**Undecanoic acid**

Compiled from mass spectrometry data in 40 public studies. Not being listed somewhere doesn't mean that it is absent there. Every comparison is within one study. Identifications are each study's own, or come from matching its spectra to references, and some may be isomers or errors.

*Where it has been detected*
  blood serum (Mus musculus) | 5 studies
  blood serum (Homo sapiens) | 4 studies
  feces (Homo sapiens) | 4 studies
  feces (Mus musculus) | 3 studies
  blood plasma (Mus musculus) | 2 studies
  cecum (Mus musculus) | 2 studies
  colon contents (Mus musculus) | 2 studies
  blood plasma (Bos taurus) | 1 study
  uterine fluid (Bos taurus) | 1 study
  mother bulb (Corydalis yanhusuo) | 1 study
  son bulb (Corydalis yanhusuo) | 1 study
  fruit (Eriobotrya japonica) | 1 study
  cultured cells (Escherichia coli) | 1 study
  scalp (Homo sapiens) | 1 study
  blood plasma (Homo sapiens) | 1 study
  cerebrospinal fluid (Homo sapiens) | 1 study
  iPSC-derived cardiomyocytes (Homo sapiens) | 1 study
  liver (Homo sapiens) | 1 study
  IMR-90 cells (Homo sapiens) | 1 study
  urine (Homo sapiens) | 1 study
  MDA-MB-231 cells (Homo sapiens) | 1 study
  PC-3 cells (Homo sapiens) | 1 study
  intestine (Mus musculus) | 1 study
  liver (Mus musculus) | 1 study
  cecum (Mus musculus with microbial community) | 1 study
  kidney (Mus musculus) | 1 study
  colon mucosa (Mus musculus) | 1 study
  stomach contents (Mus musculus) | 1 study
  proximal small intestine contents (Mus musculus) | 1 study
  mid small intestine contents (Mus musculus) | 1 study
  distal small intestine contents (Mus musculus) | 1 study
  cecal contents (Mus musculus) | 1 study
  bone marrow-derived macrophages (Mus musculus) | 1 study
  feces (Mus musculus with Limosilactobacillus reuteri) | 1 study
  extensor digitorum longus muscle (Mus musculus) | 1 study
  soleus muscle (Mus musculus) | 1 study
  colon (Mus musculus) | 1 study
  rumen fluid (Ovis aries) | 1 study
  cultured cells (Porphyromonas gingivalis) | 1 study
  fruit (Prunus armeniaca) | 1 study
  feces (microbial community with Homo sapiens) | 1 study

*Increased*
  feces of 8-week-old male C57BL/6 mice | DSS plus GOS and L. reuteri vs DSS alone | 2.3-fold (n=6)
  feces of female C57BL/6J mice bearing subcutaneous tumors | high-cellulose purified diet with 8% inulin vs low-fiber purified diet, both with anti-PD-1 | 2.3-fold (n=6)

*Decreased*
  cecal contents of BALB/c mice colonized with a 14-member synthetic human gut microbiota | fiber-rich vs fiber-free diet, both colonized with 14SM | quantified only in 14SM fiber-free (n=4)
  feces of 8-week-old male C57BL/6 mice | 3% DSS vs PBS control | 2.3-fold (n=6)
  uterine fluid of Holstein dairy cows | cows with metritis vs matched cows without metritis, on the day of metritis diagnosis | 3.2-fold (n=52)